Flavobacterium johnsoniae Fjoh_2894 (SusC-like TonB-dependent receptor)

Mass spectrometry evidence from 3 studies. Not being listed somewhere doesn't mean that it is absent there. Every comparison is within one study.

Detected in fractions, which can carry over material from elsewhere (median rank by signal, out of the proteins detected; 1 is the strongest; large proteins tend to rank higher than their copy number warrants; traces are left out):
cultured cells, membranes — #210 of 1800 (1 study)
cultured cells, outer membrane — #290 of 1800 (1 study)
cultured cells, soluble fraction — #600 of 2400 (1 study)

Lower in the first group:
BamA depletion (aTC removed 6 h) vs BamA induced (with aTC) — membranes of Flavobacterium johnsoniae UW101 bamA depletion strain grown in CYE medium — 3.2× (n=3)